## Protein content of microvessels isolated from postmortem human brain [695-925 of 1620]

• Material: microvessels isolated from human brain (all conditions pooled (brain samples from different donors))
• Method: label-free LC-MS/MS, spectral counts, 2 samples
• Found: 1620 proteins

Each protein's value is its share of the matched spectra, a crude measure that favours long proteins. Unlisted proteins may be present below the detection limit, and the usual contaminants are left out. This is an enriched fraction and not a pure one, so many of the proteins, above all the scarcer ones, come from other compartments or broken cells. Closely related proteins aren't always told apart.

gene	protein	amount (%)	known location
SRSF9	Serine/arginine-rich splicing factor 9	0.037	nucleus
PRXL2A	Peroxiredoxin-like 2A	0.037	cytoplasm and secreted
RPL23A	Large ribosomal subunit protein uL23	0.037	cytoplasm and nucleus
SUN1	SUN domain-containing protein 1	0.037	nucleus
TRIM25	E3 ubiquitin/ISG15 ligase TRIM25	0.037	cytoplasm and stress granule
HMOX2	Heme oxygenase 2	0.037	microsome membrane and endoplasmic reticulum
GCN1	Stalled ribosome sensor GCN1	0.037	cytoplasm
IARS2	Isoleucine--tRNA ligase, mitochondrial	0.037	mitochondrion
ATP2B1	Plasma membrane calcium-transporting ATPase 1	0.037	cell membrane and basolateral cell membrane
APOA1	Apolipoprotein A-I	0.037	secreted
CISD1	CDGSH iron-sulfur domain-containing protein 1	0.037	mitochondrion
RAB3A	Ras-related protein Rab-3A	0.037	cytoplasm and cytosol
ATP2B2	Plasma membrane calcium-transporting ATPase 2	0.037	cell membrane and synapse
FUS	RNA-binding protein FUS	0.037	nucleus
EMILIN2	EMILIN-2	0.037	secreted and extracellular space
S100A9	Protein S100-A9	0.037	secreted and cytoplasm
DDX42	ATP-dependent RNA helicase DDX42	0.037	cytoplasm and nucleus
BIN1	Myc box-dependent-interacting protein 1	0.037	nucleus and cytoplasm
SRSF3	Serine/arginine-rich splicing factor 3	0.036	nucleus and cytoplasm
CKAP4	Cytoskeleton-associated protein 4	0.036	endoplasmic reticulum and cell membrane
ADH1B	All-trans-retinol dehydrogenase [NAD(+)] ADH1B	0.034	cytoplasm
CHST14	Carbohydrate sulfotransferase 14	0.034	Golgi
PTPA	Serine/threonine-protein phosphatase 2A activator	0.034	cytoplasm and nucleus
CBR1	Carbonyl reductase [NADPH] 1	0.034	cytoplasm
SELENBP1	Methanethiol oxidase	0.034	nucleus and cytoplasm
TKT	Transketolase	0.034	
CMPK1	UMP-CMP kinase	0.034	nucleus and cytoplasm
EEF1A2	Elongation factor 1-alpha 2	0.033	endoplasmic reticulum
NDUFA3	NADH dehydrogenase [ubiquinone] 1 alpha subcomplex subunit 3	0.033	mitochondrion
NDUFB4	NADH dehydrogenase [ubiquinone] 1 beta subcomplex subunit 4	0.033	mitochondrion
NUDC	Nuclear migration protein nudC	0.033	cytoplasm and cytoskeleton
KANK2	KN motif and ankyrin repeat domain-containing protein 2	0.033	cytoplasm and mitochondrion
TM9SF3	Transmembrane 9 superfamily member 3	0.033	membrane
MMP28	Matrix metalloproteinase-28	0.033	secreted and extracellular space
SYNM	Synemin	0.033	cytoplasm and cytoskeleton
TRA2B	Transformer-2 protein homolog beta	0.033	nucleus
EPB42	Protein 4.2	0.033	cell membrane and cytoplasm
HNRNPA1	Heterogeneous nuclear ribonucleoprotein A1	0.033	nucleus and cytoplasm
PDCD6	Programmed cell death protein 6	0.033	endoplasmic reticulum and cytoplasmic vesicle
BANF1	Barrier-to-autointegration factor	0.033	nucleus and chromosome
OAS2	2'-5'-oligoadenylate synthase 2	0.033	cytoplasm and perinuclear region
HSPA9	Stress-70 protein, mitochondrial	0.033	mitochondrion and nucleus
NUDT21	Cleavage and polyadenylation specificity factor subunit 5	0.033	nucleus and cytoplasm
PACSIN2	Protein kinase C and casein kinase substrate in neurons protein 2	0.033	cytoplasm and cytoskeleton
RTRAF	RNA transcription, translation and transport factor protein	0.033	nucleus and cytoplasm
ARHGEF2	Rho guanine nucleotide exchange factor 2	0.033	cytoplasm and cytoskeleton
NUP205	Nuclear pore complex protein Nup205	0.033	nucleus and nuclear pore complex
NHERF2	Na(+)/H(+) exchange regulatory cofactor NHE-RF2	0.033	endomembrane system and nucleus
RPS12	Small ribosomal subunit protein eS12	0.033	cytoplasm and nucleus
ANO6	Anoctamin-6	0.033	cell membrane
GPM6B	Neuronal membrane glycoprotein M6-b	0.033	cell membrane
GNL1	Guanine nucleotide-binding protein-like 1	0.033	
OXCT1	Succinyl-CoA:3-ketoacid coenzyme A transferase 1, mitochondrial	0.033	mitochondrion
RHOA	Transforming protein RhoA	0.033	cell membrane and cytoplasm
NSFL1C	NSFL1 cofactor p47	0.033	nucleus and Golgi
ELAVL4	ELAV-like protein 4	0.033	cytoplasm and perikaryon
GPX1	Glutathione peroxidase 1	0.033	cytoplasm and mitochondrion
NCDN	Neurochondrin	0.033	cytoplasm and cytosol
SLC44A1	Choline transporter-like protein 1	0.033	cell membrane and mitochondrion
RPLP0P6	Putative ribosomal protein uL10-like	0.033	
OGT	UDP-N-acetylglucosamine--peptide N-acetylglucosaminyltransferase 110 kDa subunit	0.033	nucleus and cytoplasm
GIMAP8	GTPase IMAP family member 8	0.033	endoplasmic reticulum and Golgi
SEPTIN7	Septin-7	0.033	cytoplasm and chromosome
SUB1	Activated RNA polymerase II transcriptional coactivator p15	0.033	nucleus
ACTR1A	Alpha-centractin	0.033	cytoplasm and cytoskeleton
ACSL6	Long-chain-fatty-acid--CoA ligase 6	0.033	mitochondrion and peroxisome
RUVBL1	RuvB-like 1	0.033	nucleus and nucleoplasm
CBX3	Chromobox protein homolog 3	0.033	nucleus
ECM1	Extracellular matrix protein 1	0.033	secreted and extracellular space
RPL28	Large ribosomal subunit protein eL28	0.033	cytoplasm
PPFIBP1	Liprin-beta-1	0.033	cytoplasm and cell cortex
CAP1	Adenylyl cyclase-associated protein 1	0.033	cell membrane
AQP4	Aquaporin-4	0.033	cell membrane and basolateral cell membrane
ITGA7	Integrin alpha-7	0.033	membrane
CAV2	Caveolin-2	0.033	nucleus and cytoplasm
ABLIM1	Actin-binding LIM protein 1	0.033	cytoplasm and cytoskeleton
PLPP3	Phospholipid phosphatase 3	0.033	cell membrane and basolateral cell membrane
KIF2A	Kinesin-like protein KIF2A	0.033	cytoplasm and cytoskeleton
CBX5	Chromobox protein homolog 5	0.033	nucleus and chromosome
ALDH6A1	Methylmalonate-semialdehyde/malonate-semialdehyde dehydrogenase [acylating], mitochondrial	0.033	mitochondrion
SF3A3	Splicing factor 3A subunit 3	0.033	nucleus
CSNK2B	Casein kinase II subunit beta	0.033	nucleus
BCLAF1	Bcl-2-associated transcription factor 1	0.033	cytoplasm and nucleus
TMX3	Protein disulfide-isomerase TMX3	0.033	endoplasmic reticulum
PSIP1	PC4 and SFRS1-interacting protein	0.033	nucleus
RARS1	Arginine--tRNA ligase, cytoplasmic	0.03	cytoplasm and cytosol
PSMD2	26S proteasome non-ATPase regulatory subunit 2	0.03	
GBE1	1,4-alpha-glucan-branching enzyme	0.03	
NDUFB8	NADH dehydrogenase [ubiquinone] 1 beta subcomplex subunit 8, mitochondrial	0.03	mitochondrion
DNAJA1	DnaJ homolog subfamily A member 1	0.03	membrane and cytoplasm
STXBP3	Syntaxin-binding protein 3	0.03	cytoplasm and cytosol
SNX9	Sorting nexin-9	0.03	cytoplasmic vesicle membrane and cell membrane
ASS1	Argininosuccinate synthase	0.03	cytoplasm and cytosol
STK38L	Serine/threonine-protein kinase 38-like	0.03	cytoplasm and cytoskeleton
DSTN	Destrin	0.03	
ERMP1	Endoplasmic reticulum metallopeptidase 1	0.03	endoplasmic reticulum
SNRPD2	Small nuclear ribonucleoprotein Sm D2	0.03	cytoplasm and cytosol
AHSA1	Activator of 90 kDa heat shock protein ATPase homolog 1	0.03	cytoplasm and cytosol
RBM8A	RNA-binding protein 8A	0.03	nucleus and cytoplasm
RAB18	Ras-related protein Rab-18	0.03	endoplasmic reticulum and Golgi
APCS	Serum amyloid P-component	0.03	secreted
CSNK1A1	Casein kinase I isoform alpha	0.03	cytoplasm and cytoskeleton
U2AF1	Splicing factor U2AF 35 kDa subunit	0.03	nucleus
PSMD3	26S proteasome non-ATPase regulatory subunit 3	0.03	
CD59	CD59 glycoprotein	0.03	cell membrane and secreted
EIF4G2	Eukaryotic translation initiation factor 4 gamma 2	0.03	
NDUFB1	NADH dehydrogenase [ubiquinone] 1 beta subcomplex subunit 1	0.03	mitochondrion
IDH3B	Isocitrate dehydrogenase [NAD] subunit beta, mitochondrial	0.03	mitochondrion
CAMK2D	Calcium/calmodulin-dependent protein kinase type II subunit delta	0.03	cell membrane and sarcolemma
RPSA2	Small ribosomal subunit protein uS2B	0.03	cell membrane and cytoplasm
CMAS	N-acylneuraminate cytidylyltransferase	0.03	nucleus
HSPA2	Heat shock-related 70 kDa protein 2	0.03	cytoplasm and cytoskeleton
STMN1	Stathmin	0.03	cytoplasm and cytoskeleton
CAPN2	Calpain-2 catalytic subunit	0.03	cytoplasm and cell membrane
RPL27A	Large ribosomal subunit protein uL15	0.03	cytoplasm
SNRPD3	Small nuclear ribonucleoprotein Sm D3	0.03	cytoplasm and cytosol
PARK7	Parkinson disease protein 7	0.03	cell membrane and cytoplasm
SUSD2	Sushi domain-containing protein 2	0.03	cell membrane
TMED7	Transmembrane emp24 domain-containing protein 7	0.03	endoplasmic reticulum and Golgi
BCR	Breakpoint cluster region protein	0.03	postsynaptic density and cell projection
RAB5A	Ras-related protein Rab-5A	0.03	cell membrane and early endosome membrane
CALHM5	Calcium homeostasis modulator protein 5	0.03	membrane
NCAN	Neurocan core protein	0.03	secreted
TSC22D1	TSC22 domain family protein 1	0.03	cytoplasm and nucleus
LGALS3BP	Galectin-3-binding protein	0.03	secreted and extracellular space
LANCL1	Glutathione S-transferase LANCL1	0.03	cytoplasm and cell membrane
DLST	Dihydrolipoyllysine-residue succinyltransferase component of 2-oxoglutarate dehydrogenase complex, mitochondrial	0.03	mitochondrion and nucleus
HDLBP	Vigilin	0.03	cytoplasm and nucleus
LUM	Lumican	0.03	secreted and extracellular space
CD63	CD63 antigen	0.03	cell membrane and lysosome
SNTB2	Beta-2-syntrophin	0.03	membrane and cytoplasmic vesicle
HP	Haptoglobin	0.03	secreted
PRKAR2A	cAMP-dependent protein kinase type II-alpha regulatory subunit	0.03	cytoplasm and cell membrane
ATP5PB	ATP synthase peripheral stalk subunit b, mitochondrial	0.03	mitochondrion
NDUFA6	NADH dehydrogenase [ubiquinone] 1 alpha subcomplex subunit 6	0.03	mitochondrion
ARPC4	Actin-related protein 2/3 complex subunit 4	0.03	cytoplasm and cytoskeleton
PPP3R1	Calcineurin subunit B type 1	0.03	cytoplasm and cytosol
TNPO2	Transportin-2	0.03	cytoplasm and nucleus
SSBP1	Single-stranded DNA-binding protein, mitochondrial	0.03	mitochondrion
EMC1	ER membrane protein complex subunit 1	0.03	endoplasmic reticulum
OLA1	Obg-like ATPase 1	0.03	cytoplasm and nucleus
RAD21	Double-strand-break repair protein rad21 homolog	0.03	nucleus and chromosome
NDUFA2	NADH dehydrogenase [ubiquinone] 1 alpha subcomplex subunit 2	0.03	mitochondrion
GNB2	Guanine nucleotide-binding protein G(I)/G(S)/G(T) subunit beta-2	0.03	cytoplasm and perinuclear region
RUVBL2	RuvB-like 2	0.029	nucleus and nucleoplasm
RPL32	Large ribosomal subunit protein eL32	0.029	cytoplasm
SP100	Nuclear autoantigen Sp-100	0.029	nucleus and pml body
ARCN1	Coatomer subunit delta	0.029	cytoplasm and Golgi
LRRC8A	Volume-regulated anion channel subunit LRRC8A	0.029	cell membrane and lysosome
GLG1	Golgi apparatus protein 1	0.029	Golgi and cytoplasm
SEPTIN5	Septin-5	0.029	cytoplasm and cytoskeleton
KTN1	Kinectin	0.029	endoplasmic reticulum
DNPEP	Aspartyl aminopeptidase	0.029	cytoplasm
UBR4	E3 ubiquitin-protein ligase UBR4	0.029	cytoplasm and cytoskeleton
SYNGR2	Synaptogyrin-2	0.029	cytoplasmic vesicle membrane and cytoplasmic vesicle
HSPA4	Heat shock 70 kDa protein 4	0.029	cytoplasm
MAOB	Amine oxidase [flavin-containing] B	0.029	mitochondrion
CYB5A	Cytochrome b5	0.029	endoplasmic reticulum and microsome membrane
PRKCB	Protein kinase C beta type	0.029	cytoplasm and nucleus
ANXA7	Annexin A7	0.029	
EIF3D	Eukaryotic translation initiation factor 3 subunit D	0.029	cytoplasm
SLC7A5	Large neutral amino acids transporter small subunit 1	0.029	apical cell membrane and cell membrane
PGRMC2	Membrane-associated progesterone receptor component 2	0.029	membrane and nucleus
SUPT16H	FACT complex subunit SPT16	0.029	nucleus and chromosome
FAM120A	Constitutive coactivator of PPAR-gamma-like protein 1	0.029	cytoplasm and cell membrane
TRA2A	Transformer-2 protein homolog alpha	0.029	nucleus
SH3GL3	Endophilin-A3	0.029	cytoplasm and early endosome membrane
DCTN2	Dynactin subunit 2	0.029	cytoplasm and cytoskeleton
CAPZA2	F-actin-capping protein subunit alpha-2	0.029	
RBM12B	RNA-binding protein 12B	0.029	
TPR	Nucleoprotein TPR	0.029	nucleus and nuclear pore complex
PCSK1N	ProSAAS	0.029	secreted and Golgi
PLTP	Phospholipid transfer protein	0.027	secreted and nucleus
PPP2R1A	Serine/threonine-protein phosphatase 2A 65 kDa regulatory subunit A alpha isoform	0.027	cytoplasm and nucleus
VPS29	Vacuolar protein sorting-associated protein 29	0.026	cytoplasm and membrane
PSMD5	26S proteasome non-ATPase regulatory subunit 5	0.026	
AFAP1L2	Actin filament-associated protein 1-like 2	0.026	cytoplasm
NAP1L1	Nucleosome assembly protein 1-like 1	0.026	nucleus and melanosome
ATP5F1C	ATP synthase F(1) complex subunit gamma, mitochondrial	0.026	mitochondrion
SNX18	Sorting nexin-18	0.026	endomembrane system and endosome membrane
UBLCP1	Ubiquitin-like domain-containing CTD phosphatase 1	0.026	nucleus
TUBG2	Tubulin gamma-2 chain	0.026	cytoplasm and cytoskeleton
CTSF	Cathepsin F	0.026	lysosome
C1QBP	Complement component 1 Q subcomponent-binding protein, mitochondrial	0.026	mitochondrion and nucleus
H1-10	Histone H1.10	0.026	nucleus and chromosome
ERGIC1	Endoplasmic reticulum-Golgi intermediate compartment protein 1	0.026	endoplasmic reticulum and Golgi
MPP1	55 kDa erythrocyte membrane protein	0.026	cell membrane and cell projection
AP3B1	AP-3 complex subunit beta-1	0.026	cytoplasmic vesicle and clathrin-coated vesicle membrane
PRKACB	cAMP-dependent protein kinase catalytic subunit beta	0.026	cytoplasm and cell membrane
ADAR	Double-stranded RNA-specific adenosine deaminase	0.026	cytoplasm and nucleus
PPP2R5D	Serine/threonine-protein phosphatase 2A 56 kDa regulatory subunit delta isoform	0.026	cytoplasm and nucleus
ATAD3A	ATPase family AAA domain-containing protein 3A	0.026	mitochondrion
CYB5R1	NADH-cytochrome b5 reductase 1	0.026	membrane
PAPSS1	Bifunctional 3'-phosphoadenosine 5'-phosphosulfate synthase 1	0.026	
SRSF10	Serine/arginine-rich splicing factor 10	0.026	nucleus and cytoplasm
SNRPB	Small nuclear ribonucleoprotein-associated proteins B and B'	0.026	cytoplasm and cytosol
LGALS3	Galectin-3	0.026	cytoplasm and nucleus
SPCS3	Signal peptidase complex subunit 3	0.026	endoplasmic reticulum
CCT2	T-complex protein 1 subunit beta	0.026	cytoplasm
SF3B2	Splicing factor 3B subunit 2	0.026	nucleus
CKAP5	Cytoskeleton-associated protein 5	0.026	cytoplasm and cytoskeleton
EHD3	EH domain-containing protein 3	0.026	recycling endosome membrane and cell membrane
NME1	Nucleoside diphosphate kinase A	0.026	cytoplasm and nucleus
RPS17	Small ribosomal subunit protein eS17	0.026	cytoplasm and nucleus
TMX1	Thioredoxin-related transmembrane protein 1	0.026	endoplasmic reticulum and mitochondrion
FGF2	Fibroblast growth factor 2	0.026	secreted and nucleus
SIRT2	NAD-dependent protein deacetylase sirtuin-2	0.026	nucleus and cytoplasm
RAB7A	Ras-related protein Rab-7a	0.026	cytoplasmic vesicle and phagosome membrane
PRTN3	Myeloblastin	0.026	cytoplasmic granule and secreted
SNX6	Sorting nexin-6	0.026	early endosome and early endosome membrane
QDPR	Dihydropteridine reductase	0.026	
KARS1	Lysine--tRNA ligase	0.026	cytoplasm and cytosol
PSMD6	26S proteasome non-ATPase regulatory subunit 6	0.026	
SLC25A1	Tricarboxylate transport protein, mitochondrial	0.026	mitochondrion
PABPC1	Polyadenylate-binding protein 1	0.026	cytoplasm and stress granule
EPS15L1	Epidermal growth factor receptor substrate 15-like 1	0.026	cell membrane and nucleus
OAS3	2'-5'-oligoadenylate synthase 3	0.026	cytoplasm and nucleus
SNX1	Sorting nexin-1	0.026	endosome membrane and Golgi
RAB10	Ras-related protein Rab-10	0.026	cytoplasmic vesicle membrane and Golgi
ARHGEF6	Rho guanine nucleotide exchange factor 6	0.026	cell projection and lamellipodium
HLA-E	HLA class I histocompatibility antigen, alpha chain E	0.026	cell membrane and Golgi
DYNLRB1	Dynein light chain roadblock-type 1	0.026	cytoplasm and cytoskeleton
UACA	Uveal autoantigen with coiled-coil domains and ankyrin repeats	0.026	nucleus and cytoplasm
ACIN1	Apoptotic chromatin condensation inducer in the nucleus	0.026	nucleus and nucleoplasm
TUBB3	Tubulin beta-3 chain	0.026	cytoplasm and cytoskeleton
CAPNS1	Calpain small subunit 1	0.026	cytoplasm and cell membrane
NDUFB6	NADH dehydrogenase [ubiquinone] 1 beta subcomplex subunit 6	0.026	mitochondrion
CPNE3	Copine-3	0.026	nucleus and cytoplasm
SNAP91	Clathrin coat assembly protein AP180	0.026	cell membrane and membrane
MFAP2	Microfibrillar-associated protein 2	0.026	secreted and extracellular space
RBM4	RNA-binding protein 4	0.026	nucleus and nucleolus